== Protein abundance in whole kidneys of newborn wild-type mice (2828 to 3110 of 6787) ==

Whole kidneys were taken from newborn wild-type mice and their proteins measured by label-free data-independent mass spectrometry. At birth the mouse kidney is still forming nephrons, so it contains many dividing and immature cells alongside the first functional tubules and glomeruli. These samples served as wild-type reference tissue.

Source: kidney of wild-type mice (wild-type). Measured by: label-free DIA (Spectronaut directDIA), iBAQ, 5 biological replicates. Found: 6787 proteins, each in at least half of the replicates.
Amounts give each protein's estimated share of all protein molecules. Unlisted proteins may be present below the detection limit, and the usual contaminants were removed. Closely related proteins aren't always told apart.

Gene,Accession,Description,Abundance (ppm),Found in
Ptpn12,P35831,Tyrosine-protein phosphatase non-receptor type 12,24,5/5
Bicd2,Q921C5,Protein bicaudal D homolog 2,24,5/5
Map3k3,Q61084,Mitogen-activated protein kinase kinase kinase 3,24,5/5
Golgb1,E9PVZ8,"Golgi autoantigen, golgin subfamily b, macrogolgin 1",24,5/5
Fntb,Q8K2I1,Protein farnesyltransferase subunit beta,24,5/5
Gapvd1,Q6PAR5,GTPase-activating protein and VPS9 domain-containing protein 1,24,5/5
Stk39,Q9Z1W9,STE20/SPS1-related proline-alanine-rich protein kinase,24,5/5
Tns3,Q5SSZ5,Tensin-3,24,5/5
Mapkapk2,P49138,MAP kinase-activated protein kinase 2,24,5/5
Cnpy4,Q8BQ47,Protein canopy homolog 4,24,5/5
Gatd1,Q8BFQ8,Glutamine amidotransferase-like class 1 domain-containing protein 1,24,5/5
Rab8a,P55258,Ras-related protein Rab-8A,24,5/5
Rab23,Q9D4I9,"RAB23, member RAS oncogene family",24,5/5
Zng1,Q8VEH6,Zinc-regulated GTPase metalloprotein activator 1,24,5/5
Coro1a,O89053,Coronin-1A,24,5/5
Med19,Q8C1S0,Mediator of RNA polymerase II transcription subunit 19,24,5/5
Ranbp10,Q6VN19,Ran-binding protein 10,24,5/5
Washc1,Q8VDD8,WASH complex subunit 1,24,5/5
Pom121,Q8K3Z9,Nuclear envelope pore membrane protein POM 121,24,5/5
Trim24,Q64127,Transcription intermediary factor 1-alpha,24,5/5
Bms1,Q6PGF5,"BMS1 homolog, ribosome assembly protein (Yeast)",23,5/5
Creg1,O88668,Protein CREG1,23,5/5
Gabarapl2,P60521,Gamma-aminobutyric acid receptor-associated protein-like 2,23,5/5
Srd5a3,Q9WUP4,Polyprenal reductase,23,5/5
Kifc1,Q9QWT9,Kinesin-like protein KIFC1,23,5/5
Gipc2,Q9Z2H7,PDZ domain-containing protein GIPC2,23,5/5
Vcan,E9PYH0,Versican,23,5/5
Nmt2,O70311,Glycylpeptide N-tetradecanoyltransferase 2,23,5/5
Riox2,Q8CD15,Ribosomal oxygenase 2,23,5/5
Ccdc43,Q9CR29,Coiled-coil domain-containing protein 43,23,5/5
Eps8,Q08509,Epidermal growth factor receptor kinase substrate 8,23,5/5
Champ1,Q8K327,Chromosome alignment-maintaining phosphoprotein 1,23,5/5
Lss,Q8BLN5,Lanosterol synthase,23,5/5
Ggps1,Q9WTN0,Geranylgeranyl pyrophosphate synthase,23,5/5
Slc35b2,Q91ZN5,Adenosine 3'-phospho 5'-phosphosulfate transporter 1,23,5/5
Ppwd1,Q8CEC6,Peptidylprolyl isomerase domain and WD repeat-containing protein 1,23,5/5
Vtn,P29788,Vitronectin,23,5/5
Mad1l1,Q9WTX8,Mitotic spindle assembly checkpoint protein MAD1,23,5/5
Hbb-bh1,P04444,Hemoglobin subunit beta-H1,23,5/5
Saal1,Q9D2C2,Protein SAAL1,23,5/5
Tmem263,Q9DAM7,Transmembrane protein 263,23,5/5
Itpr1,P11881,"Inositol 1,4,5-trisphosphate-gated calcium channel ITPR1",23,5/5
Lyar,Q08288,Cell growth-regulating nucleolar protein,23,5/5
Dpysl5,Q9EQF6,Dihydropyrimidinase-related protein 5,23,5/5
Pabir1,Q9DB52,P2R1A-PPP2R2A-interacting phosphatase regulator 1,23,5/5
Itpr3,P70227,"Inositol 1,4,5-trisphosphate-gated calcium channel ITPR3",23,5/5
Ocln,Q61146,Occludin,23,5/5
Cdh6,P97326,Cadherin-6,23,5/5
Q80X32,Q80X32,UPF0461 protein C5orf24 homolog,23,5/5
Csta2,Q9D8D6,2010005H15Rik protein,23,5/5
Ergic2,Q9CR89,Endoplasmic reticulum-Golgi intermediate compartment protein 2,23,5/5
Tmem176b,Q9R1Q6,Transmembrane protein 176B,23,5/5
Stam2,O88811,Signal transducing adapter molecule 2,23,5/5
Nck2,O55033,Cytoplasmic protein NCK2,23,5/5
Mrfap1,Q9CQL7,MORF4 family-associated protein 1,23,5/5
Ntmt1,Q8R2U4,N-terminal Xaa-Pro-Lys N-methyltransferase 1,23,5/5
Q8C3W1,Q8C3W1,Uncharacterized protein C1orf198 homolog,23,5/5
Prmt6,Q6NZB1,Protein arginine N-methyltransferase 6,23,5/5
Frmd8,Q3UFK8,FERM domain-containing protein 8,23,5/5
Acsl3,Q9CZW4,Fatty acid CoA ligase Acsl3,23,5/5
Commd10,Q8JZY2,COMM domain-containing protein 10,23,5/5
Ppig,A2AR02,Peptidyl-prolyl cis-trans isomerase G,23,5/5
Mfge8,P21956,Lactadherin,23,5/5
Decr2,Q9WV68,"Peroxisomal 2,4-dienoyl-CoA reductase [(3E)-enoyl-CoA-producing]",23,5/5
Glt8d1,Q6NSU3,Glycosyltransferase 8 domain-containing protein 1,23,5/5
Rwdd1,Q9CQK7,RWD domain-containing protein 1,23,5/5
Guk1,Q64520,Guanylate kinase,23,5/5
Slfn5,Q8CBA2,Schlafen family member 5,23,5/5
Galnt2,Q6PB93,Polypeptide N-acetylgalactosaminyltransferase 2,23,5/5
Zc3h4,Q6ZPZ3,Zinc finger CCCH domain-containing protein 4,23,5/5
Xab2,Q9DCD2,Pre-mRNA-splicing factor SYF1,23,5/5
Cr1l,Q64735,Complement component receptor 1-like protein,23,5/5
Smug1,Q6P5C5,Single-strand selective monofunctional uracil DNA glycosylase,23,5/5
Med1,Q925J9,Mediator of RNA polymerase II transcription subunit 1,23,5/5
Dcaf13,Q6PAC3,DDB1- and CUL4-associated factor 13,23,5/5
Zmat2,Q9CPW7,Zinc finger matrin-type protein 2,22,5/5
Pkd2,O35245,Polycystin-2,22,5/5
Trip13,Q3UA06,Pachytene checkpoint protein 2 homolog,22,5/5
Pkn1,P70268,Serine/threonine-protein kinase N1,22,5/5
Hspa14,Q99M31,Heat shock 70 kDa protein 14,22,5/5
Kyat3,Q71RI9,Kynurenine--oxoglutarate transaminase 3,22,5/5
Tnpo2,Q99LG2,Transportin-2,22,5/5
Ccdc117,Q6PB51,Coiled-coil domain-containing protein 117,22,5/5
Vps45,P97390,Vacuolar protein sorting-associated protein 45,22,5/5
Rbm6,S4R1W5,RNA binding motif protein 6,22,5/5
Vwa8,Q8CC88,von Willebrand factor A domain-containing protein 8,22,5/5
Rilpl1,Q9JJC6,RILP-like protein 1,22,5/5
Ubtd2,Q6PGH0,Ubiquitin domain-containing protein 2,22,5/5
Lsm14b,Q8CGC4,Protein LSM14 homolog B,22,5/5
Golga4,Q91VW5,Golgin subfamily A member 4,22,5/5
Nolc1,A0A286YDA2,Nucleolar and coiled-body phosphoprotein 1,22,5/5
Comp,Q9R0G6,Cartilage oligomeric matrix protein,22,5/5
Pinx1,Q9CZX5,PIN2/TERF1-interacting telomerase inhibitor 1,22,5/5
Ubr5,A0A2I3BQS6,Ubiquitin protein ligase E3 component n-recognin 5,22,5/5
Wdr12,Q9JJA4,Ribosome biogenesis protein WDR12,22,5/5
Ppip5k2,Q6ZQB6,Inositol hexakisphosphate and diphosphoinositol-pentakisphosphate kinase 2,22,5/5
Dcaf7,P61963,DDB1- and CUL4-associated factor 7,22,5/5
Exoc8,Q6PGF7,Exocyst complex component 8,22,5/5
Ptpn6,P29351,Tyrosine-protein phosphatase non-receptor type 6,22,5/5
Dph6,Q9CQ28,Diphthine--ammonia ligase,22,5/5
Tbc1d13,Q8R3D1,TBC1 domain family member 13,22,5/5
Gtf2e1,Q9D0D5,General transcription factor IIE subunit 1,22,5/5
Asrgl1,Q8C0M9,Isoaspartyl peptidase/L-asparaginase,22,5/5
Cfap36,Q8C6E0,Cilia- and flagella-associated protein 36,22,5/5
Dhx36,Q8VHK9,ATP-dependent DNA/RNA helicase DHX36,22,5/5
Dvl2,Q60838,Segment polarity protein dishevelled homolog DVL-2,22,5/5
Crtc1,Q68ED7,CREB-regulated transcription coactivator 1,22,5/5
Dcun1d1,Q9QZ73,DCN1-like protein 1,22,5/5
Ddi2,A2ADY9,Protein DDI1 homolog 2,22,5/5
Ttc9c,Q810A3,Tetratricopeptide repeat protein 9C,22,5/5
Nol7,Q9D7Z3,U3 small nucleolar RNA-associated protein NOL7,22,5/5
Dars2,Q8BIP0,"Aspartate--tRNA ligase, mitochondrial",22,5/5
Lama4,P97927,Laminin subunit alpha-4,22,5/5
Uevld,Q3U1V6,Ubiquitin-conjugating enzyme E2 variant 3,22,5/5
Pi4k2a,Q2TBE6,Phosphatidylinositol 4-kinase type 2-alpha,22,5/5
Glyctk,A0A0R4J1H2,Glycerate kinase,22,5/5
Sipa1,E9Q0Y4,Signal-induced proliferation associated gene 1,22,5/5
Hnf1a,P22361,Hepatocyte nuclear factor 1-alpha,22,5/5
Pon3,Q62087,Serum paraoxonase/lactonase 3,22,5/5
Armc8,G3X920,Armadillo repeat-containing protein 8,22,5/5
Ankrd13a,Q80UP5,Ankyrin repeat domain-containing protein 13A,22,5/5
Aplp2,Q60709,Amyloid beta (A4) precursor-like protein 2,22,5/5
Hells,Q60848,Lymphocyte-specific helicase,22,5/5
Golga5,Q9QYE6,Golgin subfamily A member 5,22,5/5
Arl6,O88848,ADP-ribosylation factor-like protein 6,22,5/5
Tex10,Q3URQ0,Testis-expressed protein 10,22,5/5
Man1b1,A2AJ15,"Endoplasmic reticulum mannosyl-oligosaccharide 1,2-alpha-mannosidase",22,5/5
Ago2,Q8CJG0,Protein argonaute-2,22,5/5
Rock1,P70335,Rho-associated protein kinase 1,22,5/5
Xpo4,A0A0R4J254,Exportin 4,22,5/5
Paox,Q8C0L6,Peroxisomal N(1)-acetyl-spermine/spermidine oxidase,22,5/5
Limch1,Q3UH68,LIM and calponin homology domains-containing protein 1,22,5/5
Thtpa,Q8JZL3,Thiamine-triphosphatase,22,5/5
Dynll2,Q9D0M5,"Dynein light chain 2, cytoplasmic",22,5/5
Psmf1,Q8BHL8,Proteasome inhibitor PI31 subunit,22,5/5
Ndufb1,P0DN34,NADH dehydrogenase [ubiquinone] 1 beta subcomplex subunit 1,22,5/5
Echdc3,Q9D7J9,"Enoyl-CoA hydratase domain-containing protein 3, mitochondrial",22,5/5
Hoxd8,P23463,Homeobox protein Hox-D8,22,5/5
Rell1,Q8K2J7,RELT-like protein 1,22,5/5
Hdgfl2,Q3UMU9,Hepatoma-derived growth factor-related protein 2,22,5/5
Tubgcp3,P58854,Gamma-tubulin complex component 3,21,5/5
Dusp23,Q6NT99,Dual specificity protein phosphatase 23,21,5/5
Akr1b8,P45377,Aldose reductase-related protein 2,21,5/5
Selenos,Q9BCZ4,Selenoprotein S,21,5/5
Nup88,Q8CEC0,Nuclear pore complex protein Nup88,21,5/5
Cntfr,O88507,Ciliary neurotrophic factor receptor subunit alpha,21,5/5
Ppm1b,Q99NF7,protein-serine/threonine phosphatase,21,5/5
Tmem126a,Q9D8Y1,Transmembrane protein 126A,21,5/5
Ptbp2,Q91Z31,Polypyrimidine tract-binding protein 2,21,5/5
Dctn4,Q8CBY8,Dynactin subunit 4,21,5/5
Numb,Q9QZS3,Protein numb homolog,21,5/5
Znf512,Q69Z99,Zinc finger protein 512,21,5/5
Abcb8,Q9CXJ4,Mitochondrial potassium channel ATP-binding subunit,21,5/5
Fkbp15,Q6P9Q6,FK506-binding protein 15,21,5/5
Prkcd,P28867,Protein kinase C delta type,21,5/5
Ndc1,Q8VCB1,Nucleoporin NDC1,21,5/5
Nip7,Q9CXK8,60S ribosome subunit biogenesis protein NIP7 homolog,21,5/5
Sorbs1,E9QNA7,Sorbin and SH3 domain containing 1,21,5/5
Pts,Q9R1Z7,6-pyruvoyl tetrahydrobiopterin synthase,21,5/5
Q9D7E4,Q9D7E4,UPF0449 protein C19orf25 homolog,21,5/5
Mecr,Q9DCS3,"Enoyl-[acyl-carrier-protein] reductase, mitochondrial",21,5/5
Znf768,Q8R0T2,Zinc finger protein 768,21,5/5
Mgat1,P27808,"Alpha-1,3-mannosyl-glycoprotein 2-beta-N-acetylglucosaminyltransferase",21,5/5
Mrpl1,Q99N96,Large ribosomal subunit protein uL1m,21,5/5
Slc22a27,Q76M72,Solute carrier family 22 member 27,21,5/5
Synpo,Q8CC35,Synaptopodin,21,5/5
Me1,P06801,NADP-dependent malic enzyme,21,5/5
Ttc1,Q91Z38,Tetratricopeptide repeat protein 1,21,5/5
Kctd12b,Q8C7J6,Potassium channel tetramerisation domain containing 12b,21,5/5
Sec24a,Q3U2P1,Protein transport protein Sec24A,21,5/5
Ric8a,Q3TIR3,Chaperone Ric-8A,21,5/5
Elovl5,Q8BHI7,Very long chain fatty acid elongase 5,21,5/5
Prpf38b,Q80SY5,Pre-mRNA-splicing factor 38B,21,5/5
Tprg1l,Q9DBS2,Tumor protein p63-regulated gene 1-like protein,21,5/5
Med10,Q9CXU0,Mediator of RNA polymerase II transcription subunit 10,21,5/5
Ctdp1,Q7TSG2,RNA polymerase II subunit A C-terminal domain phosphatase,21,5/5
Vps72,Q62481,Vacuolar protein sorting-associated protein 72 homolog,21,5/5
Prpsap2,Q8R574,Phosphoribosyl pyrophosphate synthase-associated protein 2,21,5/5
Azgp1,Q64726,Zinc-alpha-2-glycoprotein,21,5/5
Brd7,O88665,Bromodomain-containing protein 7,21,5/5
Padi2,Q08642,Protein-arginine deiminase type-2,21,5/5
Itga5,P11688,Integrin alpha-5,21,5/5
Mapk13,Q9Z1B7,Mitogen-activated protein kinase 13,21,5/5
Mettl3,A0A0R4J041,Methyltransferase like 3,21,5/5
Khnyn,Q80U38,Protein KHNYN,21,5/5
Tram2,Q924Z5,Translocating chain-associated membrane protein 2,21,4/5
Nelfcd,Q922L6,Negative elongation factor D,21,5/5
Bag5,Q8CI32,BAG family molecular chaperone regulator 5,21,5/5
Trip4,Q9QXN3,Activating signal cointegrator 1,21,5/5
Capn6,O35646,Calpain-6,21,5/5
Inmt,P40936,Indolethylamine N-methyltransferase,21,5/5
Rplp1,P47955,Large ribosomal subunit protein P1,21,5/5
Ddx20,Q9JJY4,Probable ATP-dependent RNA helicase DDX20,21,5/5
Mtor,Q9JLN9,Serine/threonine-protein kinase mTOR,21,5/5
Slc12a7,Q9WVL3,Solute carrier family 12 member 7,20,5/5
Leo1,Q5XJE5,RNA polymerase-associated protein LEO1,20,5/5
Senp3,Q9EP97,Sentrin-specific protease 3,20,5/5
Ubl7,Q91W67,Ubiquitin-like protein 7,20,5/5
Vps51,Q3UVL4,Vacuolar protein sorting-associated protein 51 homolog,20,5/5
Naa25,Q8BWZ3,"N-alpha-acetyltransferase 25, NatB auxiliary subunit",20,5/5
Dcaf8,Q8N7N5,DDB1- and CUL4-associated factor 8,20,5/5
Fxyd6,Q9D164,FXYD domain-containing ion transport regulator 6,20,5/5
Gins3,Q9CY94,DNA replication complex GINS protein PSF3,20,5/5
Ash1l,Q99MY8,Histone-lysine N-methyltransferase ASH1L,20,5/5
Atad1,Q9D5T0,Outer mitochondrial transmembrane helix translocase,20,5/5
Pja1,O55176,E3 ubiquitin-protein ligase Praja-1,20,5/5
Tmem259,Q8CIV2,Membralin,20,5/5
Rars2,Q3U186,"Probable arginine--tRNA ligase, mitochondrial",20,5/5
Fbxw8,Q8BIA4,F-box/WD repeat-containing protein 8,20,5/5
Pank4,Q80YV4,4'-phosphopantetheine phosphatase,20,5/5
Frrs1,A0A0G2JFP4,Ferric-chelate reductase 1,20,5/5
Lrba,E9Q3Y4,LPS-responsive beige-like anchor,20,5/5
Dera,Q91YP3,Deoxyribose-phosphate aldolase,20,5/5
Trappc1,Q5NCF2,Trafficking protein particle complex subunit 1,20,5/5
Lrrfip2,A0A0G2JEP4,Leucine rich repeat (in FLII) interacting protein 2,20,5/5
Brk1,Q91VR8,Protein BRICK1,20,5/5
Tapt1,Q4VBD2,Transmembrane anterior posterior transformation protein 1,20,5/5
Tbce,Q8CIV8,Tubulin-specific chaperone E,20,5/5
Myo1e,E9Q634,Unconventional myosin-Ie,20,5/5
Osbpl8,B9EJ86,Oxysterol-binding protein-related protein 8,20,5/5
Umod,Q91X17,Uromodulin,20,5/5
Gmpr2,Q99L27,GMP reductase 2,20,5/5
Wdr3,Q8BHB4,WD repeat-containing protein 3,20,5/5
Fhod1,Q6P9Q4,FH1/FH2 domain-containing protein 1,20,5/5
Luc7l,Q9CYI4,Putative RNA-binding protein Luc7-like 1,20,5/5
Abcb7,Q61102,"Iron-sulfur clusters transporter ABCB7, mitochondrial",20,5/5
Timm29,Q8BGX2,Mitochondrial import inner membrane translocase subunit Tim29,20,5/5
Herc4,Q6PAV2,Probable E3 ubiquitin-protein ligase HERC4,20,5/5
Ly86,O88188,Lymphocyte antigen 86,20,5/5
Lamp1,P11438,Lysosome-associated membrane glycoprotein 1,20,5/5
Reg3g,O09049,Regenerating islet-derived protein 3-gamma,20,5/5
Clpp,O88696,"ATP-dependent Clp protease proteolytic subunit, mitochondrial",20,5/5
Inpp5f,Q8CDA1,Phosphatidylinositide phosphatase SAC2,20,5/5
St3gal6,Q8VIB3,"Type 2 lactosamine alpha-2,3-sialyltransferase",20,5/5
Fam114a2,Q8VE88,Protein FAM114A2,20,5/5
Acad12,D3Z7X0,"Acyl-Coenzyme A dehydrogenase family, member 12",20,5/5
Rabl6,Q5U3K5,Rab-like protein 6,20,5/5
Galns,Q571E4,N-acetylgalactosamine-6-sulfatase,20,5/5
Git2,E9PVA6,GIT ArfGAP 2,20,5/5
Syk,P48025,Tyrosine-protein kinase SYK,20,5/5
Sms,P97355,Spermine synthase,20,5/5
Rb1cc1,Q9ESK9,RB1-inducible coiled-coil protein 1,20,5/5
Dcun1d5,Q9CXV9,DCN1-like protein 5,20,5/5
Man2b2,O54782,Epididymis-specific alpha-mannosidase,20,5/5
Rabgap1,A2AWA9,Rab GTPase-activating protein 1,20,5/5
Tram1,Q91V04,Translocating chain-associated membrane protein 1,20,5/5
Chmp7,Q8R1T1,Charged multivesicular body protein 7,20,5/5
Vti1b,Q91XH6,Vesicle transport through interaction with t-SNAREs 1B,20,5/5
Scrn3,Q3TMH2,Secernin-3,20,5/5
Tbcel,Q8C5W3,Tubulin-specific chaperone cofactor E-like protein,20,5/5
Q9D937,Q9D937,Uncharacterized protein C11orf98 homolog,20,5/5
Tbcd,Q8BYA0,Tubulin-specific chaperone D,20,5/5
Steep1,Q8VDP2,STING ER exit protein,20,5/5
Brd3,Q8K2F0,Bromodomain-containing protein 3,20,5/5
Ppox,P51175,Protoporphyrinogen oxidase,20,5/5
Plekhh3,Q8VCE9,Pleckstrin homology domain-containing family H member 3,20,5/5
Pmf1,Q9CPV5,Polyamine-modulated factor 1,20,5/5
Psmg4,P0C7N9,Proteasome assembly chaperone 4,20,5/5
Amy2a5,P00688,Pancreatic alpha-amylase 2a5,20,5/5
Fam114a1,Q9D281,Protein Noxp20,20,5/5
Txlng,Q8BHN1,Gamma-taxilin,20,5/5
Opa3,Q505D7,Optic atrophy 3 protein homolog,20,5/5
Dido1,Q8C9B9,Death-inducer obliterator 1,20,5/5
Grb7,Q03160,Growth factor receptor-bound protein 7,19,5/5
Lrrc41,Q8K1C9,Leucine-rich repeat-containing protein 41,19,5/5
Fggy,A2AJL3,FGGY carbohydrate kinase domain-containing protein,19,5/5
Cert1,Q9EQG9,Ceramide transfer protein,19,5/5
Septin6,Q9R1T4,Septin-6,19,5/5
Wipf2,Q6PEV3,WAS/WASL-interacting protein family member 2,19,5/5
Tle5,P63002,TLE family member 5,19,5/5
Ano10,Q8BH79,Anoctamin-10,19,5/5
Cyb5r1,Q9DB73,NADH-cytochrome b5 reductase 1,19,5/5
Smad2,Q62432,Mothers against decapentaplegic homolog 2,19,5/5
Actr10,Q9QZB7,Actin-related protein 10,19,5/5
Tpcn1,Q9EQJ0,Two pore calcium channel protein 1,19,5/5
Camk2d,Q6PHZ2,Calcium/calmodulin-dependent protein kinase type II subunit delta,19,5/5
Stbd1,Q8C7E7,Starch-binding domain-containing protein 1,19,5/5
Cdk5,P49615,Cyclin-dependent kinase 5,19,5/5
Pex10,B1AUE5,Peroxisome biogenesis factor 10,19,5/5
Fpgs,P48760,"Folylpolyglutamate synthase, mitochondrial",19,5/5
Washc2,Q6PGL7,WASH complex subunit 2,19,5/5
Rab32,Q9CZE3,Ras-related protein Rab-32,19,5/5
Eml1,Q05BC3,Echinoderm microtubule-associated protein-like 1,19,5/5